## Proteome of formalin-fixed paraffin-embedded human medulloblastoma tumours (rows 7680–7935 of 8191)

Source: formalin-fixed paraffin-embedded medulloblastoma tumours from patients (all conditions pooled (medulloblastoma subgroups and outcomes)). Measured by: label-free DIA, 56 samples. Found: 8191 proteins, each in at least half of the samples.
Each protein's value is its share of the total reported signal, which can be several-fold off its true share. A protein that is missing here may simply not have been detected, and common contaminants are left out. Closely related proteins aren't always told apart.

{"gene": "CHTF8", "amount (ppm)": 4.3, "found_in": "32/56"}
{"gene": "ZNF623", "amount (ppm)": 4.3, "found_in": "40/56"}
{"gene": "TSC22D2", "amount (ppm)": 4.3, "found_in": "36/56"}
{"gene": "TRIM56", "amount (ppm)": 4.3, "found_in": "28/56"}
{"gene": "TSPYL5", "amount (ppm)": 4.3, "found_in": "32/56"}
{"gene": "PHF20", "amount (ppm)": 4.3, "found_in": "37/56"}
{"gene": "ADSS1", "amount (ppm)": 4.3, "found_in": "37/56"}
{"gene": "ATXN1", "amount (ppm)": 4.3, "found_in": "40/56"}
{"gene": "DNAL1", "amount (ppm)": 4.3, "found_in": "35/56"}
{"gene": "TNK2", "amount (ppm)": 4.3, "found_in": "41/56"}
{"gene": "LPCAT4", "amount (ppm)": 4.3, "found_in": "37/56"}
{"gene": "STK3", "amount (ppm)": 4.3, "found_in": "38/56"}
{"gene": "KIF7", "amount (ppm)": 4.3, "found_in": "36/56"}
{"gene": "GTPBP8", "amount (ppm)": 4.2, "found_in": "29/56"}
{"gene": "DUSP26", "amount (ppm)": 4.2, "found_in": "38/56"}
{"gene": "TMEM178B", "amount (ppm)": 4.2, "found_in": "28/56"}
{"gene": "CACNB1", "amount (ppm)": 4.2, "found_in": "28/56"}
{"gene": "SUCO", "amount (ppm)": 4.2, "found_in": "36/56"}
{"gene": "ATXN7", "amount (ppm)": 4.2, "found_in": "44/56"}
{"gene": "PLAT", "amount (ppm)": 4.2, "found_in": "33/56"}
{"gene": "METTL2B", "amount (ppm)": 4.2, "found_in": "31/56"}
{"gene": "NUDT15", "amount (ppm)": 4.2, "found_in": "49/56"}
{"gene": "PTPRU", "amount (ppm)": 4.2, "found_in": "31/56"}
{"gene": "SLC25A19", "amount (ppm)": 4.2, "found_in": "45/56"}
{"gene": "SEMA6A", "amount (ppm)": 4.2, "found_in": "33/56"}
{"gene": "STK11", "amount (ppm)": 4.2, "found_in": "45/56"}
{"gene": "COMMD8", "amount (ppm)": 4.2, "found_in": "44/56"}
{"gene": "C6orf89", "amount (ppm)": 4.2, "found_in": "44/56"}
{"gene": "RNF126", "amount (ppm)": 4.2, "found_in": "33/56"}
{"gene": "ZNF764", "amount (ppm)": 4.2, "found_in": "38/56"}
{"gene": "GPR158", "amount (ppm)": 4.2, "found_in": "29/56"}
{"gene": "OSBPL10", "amount (ppm)": 4.2, "found_in": "38/56"}
{"gene": "ZHX3", "amount (ppm)": 4.2, "found_in": "33/56"}
{"gene": "SLC25A40", "amount (ppm)": 4.2, "found_in": "35/56"}
{"gene": "ARAP3", "amount (ppm)": 4.2, "found_in": "35/56"}
{"gene": "GABPB1", "amount (ppm)": 4.2, "found_in": "42/56"}
{"gene": "AZI2", "amount (ppm)": 4.2, "found_in": "42/56"}
{"gene": "ZNF133", "amount (ppm)": 4.2, "found_in": "31/56"}
{"gene": "HERC3", "amount (ppm)": 4.2, "found_in": "36/56"}
{"gene": "RND3", "amount (ppm)": 4.1, "found_in": "33/56"}
{"gene": "PPP2R3B", "amount (ppm)": 4.1, "found_in": "28/56"}
{"gene": "MED28", "amount (ppm)": 4.1, "found_in": "30/56"}
{"gene": "NUF2", "amount (ppm)": 4.1, "found_in": "44/56"}
{"gene": "APBA3", "amount (ppm)": 4.1, "found_in": "34/56"}
{"gene": "ISG20L2", "amount (ppm)": 4.1, "found_in": "49/56"}
{"gene": "KIF15", "amount (ppm)": 4.1, "found_in": "29/56"}
{"gene": "STARD13", "amount (ppm)": 4.1, "found_in": "41/56"}
{"gene": "ORC6", "amount (ppm)": 4.1, "found_in": "33/56"}
{"gene": "IFNGR1", "amount (ppm)": 4.1, "found_in": "37/56"}
{"gene": "ARID5B", "amount (ppm)": 4.1, "found_in": "31/56"}
{"gene": "ABRAXAS1", "amount (ppm)": 4.1, "found_in": "31/56"}
{"gene": "CYREN", "amount (ppm)": 4.1, "found_in": "28/56"}
{"gene": "SEC14L4", "amount (ppm)": 4.1, "found_in": "28/56"}
{"gene": "EFCAB14", "amount (ppm)": 4.1, "found_in": "41/56"}
{"gene": "SNRK", "amount (ppm)": 4.1, "found_in": "37/56"}
{"gene": "RXRA", "amount (ppm)": 4.1, "found_in": "29/56"}
{"gene": "PPP1R13B", "amount (ppm)": 4.1, "found_in": "30/56"}
{"gene": "IKZF5", "amount (ppm)": 4, "found_in": "34/56"}
{"gene": "WWTR1", "amount (ppm)": 4, "found_in": "42/56"}
{"gene": "KIF14", "amount (ppm)": 4, "found_in": "31/56"}
{"gene": "SLC25A15", "amount (ppm)": 4, "found_in": "29/56"}
{"gene": "RIMS1", "amount (ppm)": 4, "found_in": "32/56"}
{"gene": "AFAP1L2", "amount (ppm)": 4, "found_in": "35/56"}
{"gene": "ARHGAP28", "amount (ppm)": 4, "found_in": "29/56"}
{"gene": "SCARF2", "amount (ppm)": 4, "found_in": "32/56"}
{"gene": "SYNE3", "amount (ppm)": 4, "found_in": "31/56"}
{"gene": "NTAN1", "amount (ppm)": 4, "found_in": "28/56"}
{"gene": "FILIP1L", "amount (ppm)": 4, "found_in": "32/56"}
{"gene": "GRK3", "amount (ppm)": 4, "found_in": "32/56"}
{"gene": "CHSY1", "amount (ppm)": 3.9, "found_in": "34/56"}
{"gene": "ITPKC", "amount (ppm)": 3.9, "found_in": "41/56"}
{"gene": "ATAD5", "amount (ppm)": 3.9, "found_in": "38/56"}
{"gene": "ARHGAP10", "amount (ppm)": 3.9, "found_in": "35/56"}
{"gene": "CNTN6", "amount (ppm)": 3.9, "found_in": "32/56"}
{"gene": "GPT2", "amount (ppm)": 3.9, "found_in": "28/56"}
{"gene": "RNF141", "amount (ppm)": 3.9, "found_in": "30/56"}
{"gene": "ARL5B", "amount (ppm)": 3.9, "found_in": "28/56"}
{"gene": "BLM", "amount (ppm)": 3.9, "found_in": "30/56"}
{"gene": "ZFYVE21", "amount (ppm)": 3.9, "found_in": "40/56"}
{"gene": "SIL1", "amount (ppm)": 3.9, "found_in": "28/56"}
{"gene": "LRRC25", "amount (ppm)": 3.9, "found_in": "38/56"}
{"gene": "CCDC186", "amount (ppm)": 3.9, "found_in": "38/56"}
{"gene": "XYLT2", "amount (ppm)": 3.9, "found_in": "37/56"}
{"gene": "MFHAS1", "amount (ppm)": 3.9, "found_in": "37/56"}
{"gene": "SHC1", "amount (ppm)": 3.9, "found_in": "29/56"}
{"gene": "NPM3", "amount (ppm)": 3.9, "found_in": "30/56"}
{"gene": "PRKN", "amount (ppm)": 3.9, "found_in": "29/56"}
{"gene": "DTNB", "amount (ppm)": 3.9, "found_in": "28/56"}
{"gene": "SEMA4G", "amount (ppm)": 3.9, "found_in": "30/56"}
{"gene": "NFKBIE", "amount (ppm)": 3.9, "found_in": "31/56"}
{"gene": "TUBE1", "amount (ppm)": 3.8, "found_in": "35/56"}
{"gene": "PNMA2", "amount (ppm)": 3.8, "found_in": "31/56"}
{"gene": "DIS3L", "amount (ppm)": 3.8, "found_in": "39/56"}
{"gene": "RIN3", "amount (ppm)": 3.8, "found_in": "32/56"}
{"gene": "ALG6", "amount (ppm)": 3.8, "found_in": "42/56"}
{"gene": "SNX16", "amount (ppm)": 3.8, "found_in": "36/56"}
{"gene": "TGFB3", "amount (ppm)": 3.8, "found_in": "36/56"}
{"gene": "KEL", "amount (ppm)": 3.8, "found_in": "37/56"}
{"gene": "COX7B", "amount (ppm)": 3.8, "found_in": "38/56"}
{"gene": "NGRN", "amount (ppm)": 3.8, "found_in": "37/56"}
{"gene": "RCAN3", "amount (ppm)": 3.8, "found_in": "31/56"}
{"gene": "TMEM135", "amount (ppm)": 3.8, "found_in": "31/56"}
{"gene": "DNAAF9", "amount (ppm)": 3.8, "found_in": "41/56"}
{"gene": "ZNF501", "amount (ppm)": 3.8, "found_in": "40/56"}
{"gene": "NOS3", "amount (ppm)": 3.8, "found_in": "35/56"}
{"gene": "GRID2", "amount (ppm)": 3.8, "found_in": "29/56"}
{"gene": "SELENOK", "amount (ppm)": 3.8, "found_in": "44/56"}
{"gene": "CDH24", "amount (ppm)": 3.8, "found_in": "33/56"}
{"gene": "ST8SIA2", "amount (ppm)": 3.8, "found_in": "38/56"}
{"gene": "REXO1", "amount (ppm)": 3.8, "found_in": "42/56"}
{"gene": "BECN1", "amount (ppm)": 3.8, "found_in": "43/56"}
{"gene": "RALGPS1", "amount (ppm)": 3.8, "found_in": "32/56"}
{"gene": "LMO4", "amount (ppm)": 3.7, "found_in": "36/56"}
{"gene": "RTL6", "amount (ppm)": 3.7, "found_in": "35/56"}
{"gene": "TMCO3", "amount (ppm)": 3.7, "found_in": "39/56"}
{"gene": "NRXN3", "amount (ppm)": 3.7, "found_in": "28/56"}
{"gene": "NDST1", "amount (ppm)": 3.7, "found_in": "37/56"}
{"gene": "ERCC6L", "amount (ppm)": 3.7, "found_in": "36/56"}
{"gene": "SLC15A2", "amount (ppm)": 3.7, "found_in": "29/56"}
{"gene": "PLEKHH3", "amount (ppm)": 3.7, "found_in": "33/56"}
{"gene": "ZNF34", "amount (ppm)": 3.7, "found_in": "33/56"}
{"gene": "MANBA", "amount (ppm)": 3.7, "found_in": "33/56"}
{"gene": "FOXJ3", "amount (ppm)": 3.7, "found_in": "37/56"}
{"gene": "DUS1L", "amount (ppm)": 3.7, "found_in": "31/56"}
{"gene": "SLC9A1", "amount (ppm)": 3.7, "found_in": "38/56"}
{"gene": "TESK2", "amount (ppm)": 3.7, "found_in": "28/56"}
{"gene": "FGF13", "amount (ppm)": 3.7, "found_in": "28/56"}
{"gene": "SKAP2", "amount (ppm)": 3.7, "found_in": "30/56"}
{"gene": "BCDIN3D", "amount (ppm)": 3.7, "found_in": "30/56"}
{"gene": "ADNP2", "amount (ppm)": 3.7, "found_in": "34/56"}
{"gene": "STK17A", "amount (ppm)": 3.7, "found_in": "31/56"}
{"gene": "ADGRV1", "amount (ppm)": 3.7, "found_in": "30/56"}
{"gene": "PJA2", "amount (ppm)": 3.7, "found_in": "40/56"}
{"gene": "ZFP37", "amount (ppm)": 3.7, "found_in": "43/56"}
{"gene": "AATK", "amount (ppm)": 3.6, "found_in": "32/56"}
{"gene": "FES", "amount (ppm)": 3.6, "found_in": "36/56"}
{"gene": "FAM118A", "amount (ppm)": 3.6, "found_in": "35/56"}
{"gene": "NLK", "amount (ppm)": 3.6, "found_in": "32/56"}
{"gene": "SOBP", "amount (ppm)": 3.6, "found_in": "30/56"}
{"gene": "UXS1", "amount (ppm)": 3.6, "found_in": "29/56"}
{"gene": "AIF1", "amount (ppm)": 3.6, "found_in": "28/56"}
{"gene": "PANX1", "amount (ppm)": 3.6, "found_in": "33/56"}
{"gene": "RLIG1", "amount (ppm)": 3.6, "found_in": "37/56"}
{"gene": "TRO", "amount (ppm)": 3.6, "found_in": "31/56"}
{"gene": "SLC12A6", "amount (ppm)": 3.6, "found_in": "42/56"}
{"gene": "GRN", "amount (ppm)": 3.6, "found_in": "34/56"}
{"gene": "MTRF1L", "amount (ppm)": 3.6, "found_in": "33/56"}
{"gene": "TROAP", "amount (ppm)": 3.6, "found_in": "31/56"}
{"gene": "LRP11", "amount (ppm)": 3.6, "found_in": "37/56"}
{"gene": "RITA1", "amount (ppm)": 3.6, "found_in": "34/56"}
{"gene": "SMO", "amount (ppm)": 3.6, "found_in": "36/56"}
{"gene": "ANKRD52", "amount (ppm)": 3.6, "found_in": "35/56"}
{"gene": "FDX2", "amount (ppm)": 3.6, "found_in": "37/56"}
{"gene": "ALOX12", "amount (ppm)": 3.6, "found_in": "33/56"}
{"gene": "MED29", "amount (ppm)": 3.6, "found_in": "30/56"}
{"gene": "BRIP1", "amount (ppm)": 3.6, "found_in": "28/56"}
{"gene": "DCAF15", "amount (ppm)": 3.5, "found_in": "31/56"}
{"gene": "BCAR3", "amount (ppm)": 3.5, "found_in": "31/56"}
{"gene": "CNOT11", "amount (ppm)": 3.5, "found_in": "30/56"}
{"gene": "ABCC8", "amount (ppm)": 3.5, "found_in": "30/56"}
{"gene": "PRMT9", "amount (ppm)": 3.5, "found_in": "37/56"}
{"gene": "NCKAP5L", "amount (ppm)": 3.5, "found_in": "30/56"}
{"gene": "ZNF205", "amount (ppm)": 3.5, "found_in": "41/56"}
{"gene": "MTIF3", "amount (ppm)": 3.5, "found_in": "41/56"}
{"gene": "LRRC49", "amount (ppm)": 3.5, "found_in": "39/56"}
{"gene": "C9orf40", "amount (ppm)": 3.5, "found_in": "33/56"}
{"gene": "ECM2", "amount (ppm)": 3.5, "found_in": "35/56"}
{"gene": "PIK3CB", "amount (ppm)": 3.5, "found_in": "38/56"}
{"gene": "LMF1", "amount (ppm)": 3.5, "found_in": "30/56"}
{"gene": "PCDH8", "amount (ppm)": 3.5, "found_in": "29/56"}
{"gene": "KCMF1", "amount (ppm)": 3.5, "found_in": "37/56"}
{"gene": "MTO1", "amount (ppm)": 3.5, "found_in": "34/56"}
{"gene": "DISP3", "amount (ppm)": 3.5, "found_in": "32/56"}
{"gene": "USP1", "amount (ppm)": 3.5, "found_in": "33/56"}
{"gene": "PDZD2", "amount (ppm)": 3.4, "found_in": "39/56"}
{"gene": "DYNC2LI1", "amount (ppm)": 3.4, "found_in": "39/56"}
{"gene": "ZNF568", "amount (ppm)": 3.4, "found_in": "41/56"}
{"gene": "FCHO1", "amount (ppm)": 3.4, "found_in": "29/56"}
{"gene": "SGPP1", "amount (ppm)": 3.4, "found_in": "34/56"}
{"gene": "ALOX5", "amount (ppm)": 3.4, "found_in": "33/56"}
{"gene": "IGLV4-60", "amount (ppm)": 3.4, "found_in": "40/56"}
{"gene": "AK5", "amount (ppm)": 3.4, "found_in": "28/56"}
{"gene": "SLC38A3", "amount (ppm)": 3.4, "found_in": "32/56"}
{"gene": "TCEAL4", "amount (ppm)": 3.4, "found_in": "28/56"}
{"gene": "TEP1", "amount (ppm)": 3.4, "found_in": "36/56"}
{"gene": "KIF3C", "amount (ppm)": 3.4, "found_in": "40/56"}
{"gene": "RNF168", "amount (ppm)": 3.4, "found_in": "37/56"}
{"gene": "SLC38A10", "amount (ppm)": 3.4, "found_in": "31/56"}
{"gene": "PMP2", "amount (ppm)": 3.4, "found_in": "28/56"}
{"gene": "MAP2K5", "amount (ppm)": 3.4, "found_in": "33/56"}
{"gene": "SESN3", "amount (ppm)": 3.4, "found_in": "31/56"}
{"gene": "DTL", "amount (ppm)": 3.4, "found_in": "33/56"}
{"gene": "KCNMA1", "amount (ppm)": 3.3, "found_in": "29/56"}
{"gene": "ZRANB3", "amount (ppm)": 3.3, "found_in": "31/56"}
{"gene": "MDGA1", "amount (ppm)": 3.3, "found_in": "30/56"}
{"gene": "FAM193B", "amount (ppm)": 3.3, "found_in": "34/56"}
{"gene": "BNIP2", "amount (ppm)": 3.3, "found_in": "34/56"}
{"gene": "CDKN2D", "amount (ppm)": 3.3, "found_in": "42/56"}
{"gene": "CYB5D2", "amount (ppm)": 3.3, "found_in": "38/56"}
{"gene": "GPAM", "amount (ppm)": 3.3, "found_in": "36/56"}
{"gene": "MAP3K10", "amount (ppm)": 3.3, "found_in": "31/56"}
{"gene": "B3GNTL1", "amount (ppm)": 3.3, "found_in": "34/56"}
{"gene": "RFX7", "amount (ppm)": 3.3, "found_in": "37/56"}
{"gene": "PIGG", "amount (ppm)": 3.3, "found_in": "38/56"}
{"gene": "ARMCX4", "amount (ppm)": 3.3, "found_in": "28/56"}
{"gene": "TRIM37", "amount (ppm)": 3.3, "found_in": "31/56"}
{"gene": "ENTR1", "amount (ppm)": 3.3, "found_in": "28/56"}
{"gene": "ZNF385A", "amount (ppm)": 3.3, "found_in": "32/56"}
{"gene": "ZNF407", "amount (ppm)": 3.3, "found_in": "37/56"}
{"gene": "ALKBH8", "amount (ppm)": 3.3, "found_in": "36/56"}
{"gene": "HDDC3", "amount (ppm)": 3.3, "found_in": "41/56"}
{"gene": "FPGS", "amount (ppm)": 3.3, "found_in": "40/56"}
{"gene": "NDUFAF6", "amount (ppm)": 3.3, "found_in": "30/56"}
{"gene": "SPIRE2", "amount (ppm)": 3.3, "found_in": "33/56"}
{"gene": "ALKBH6", "amount (ppm)": 3.2, "found_in": "35/56"}
{"gene": "FBXL3", "amount (ppm)": 3.2, "found_in": "32/56"}
{"gene": "EXOC3L2", "amount (ppm)": 3.2, "found_in": "28/56"}
{"gene": "CEP128", "amount (ppm)": 3.2, "found_in": "42/56"}
{"gene": "ETV3", "amount (ppm)": 3.2, "found_in": "30/56"}
{"gene": "BTBD8", "amount (ppm)": 3.2, "found_in": "40/56"}
{"gene": "SIK2", "amount (ppm)": 3.2, "found_in": "32/56"}
{"gene": "MTERF4", "amount (ppm)": 3.2, "found_in": "35/56"}
{"gene": "PTPRR", "amount (ppm)": 3.2, "found_in": "28/56"}
{"gene": "ASTN1", "amount (ppm)": 3.2, "found_in": "36/56"}
{"gene": "DIPK1B", "amount (ppm)": 3.2, "found_in": "39/56"}
{"gene": "CD109", "amount (ppm)": 3.2, "found_in": "34/56"}
{"gene": "EPHA8", "amount (ppm)": 3.2, "found_in": "28/56"}
{"gene": "ZBTB45", "amount (ppm)": 3.2, "found_in": "36/56"}
{"gene": "CDC45", "amount (ppm)": 3.2, "found_in": "30/56"}
{"gene": "SENP2", "amount (ppm)": 3.2, "found_in": "30/56"}
{"gene": "ALKBH3", "amount (ppm)": 3.2, "found_in": "34/56"}
{"gene": "PNPLA2", "amount (ppm)": 3.1, "found_in": "30/56"}
{"gene": "CACNA1B", "amount (ppm)": 3.1, "found_in": "28/56"}
{"gene": "PRADC1", "amount (ppm)": 3.1, "found_in": "34/56"}
{"gene": "FOLR2", "amount (ppm)": 3.1, "found_in": "32/56"}
{"gene": "ENTPD2", "amount (ppm)": 3.1, "found_in": "28/56"}
{"gene": "SVEP1", "amount (ppm)": 3.1, "found_in": "28/56"}
{"gene": "AMER3", "amount (ppm)": 3.1, "found_in": "31/56"}
{"gene": "XRCC3", "amount (ppm)": 3.1, "found_in": "29/56"}
{"gene": "TSEN2", "amount (ppm)": 3.1, "found_in": "35/56"}
{"gene": "CA10", "amount (ppm)": 3.1, "found_in": "32/56"}
{"gene": "FGD6", "amount (ppm)": 3.1, "found_in": "33/56"}
{"gene": "MNT", "amount (ppm)": 3.1, "found_in": "37/56"}
{"gene": "SNED1", "amount (ppm)": 3.1, "found_in": "28/56"}
{"gene": "CPLX1", "amount (ppm)": 3.1, "found_in": "29/56"}
{"gene": "ARNT", "amount (ppm)": 3.1, "found_in": "33/56"}
{"gene": "TACC2", "amount (ppm)": 3.1, "found_in": "39/56"}
{"gene": "HEPH", "amount (ppm)": 3.1, "found_in": "33/56"}
{"gene": "ZNF555", "amount (ppm)": 3.1, "found_in": "41/56"}
{"gene": "NEUROG1", "amount (ppm)": 3.1, "found_in": "30/56"}
{"gene": "MRPS12", "amount (ppm)": 3, "found_in": "37/56"}
{"gene": "LMTK3", "amount (ppm)": 3, "found_in": "30/56"}
{"gene": "USF1", "amount (ppm)": 3, "found_in": "35/56"}
{"gene": "ANKRD16", "amount (ppm)": 3, "found_in": "34/56"}
{"gene": "ABHD17C", "amount (ppm)": 3, "found_in": "33/56"}
{"gene": "HUS1", "amount (ppm)": 3, "found_in": "35/56"}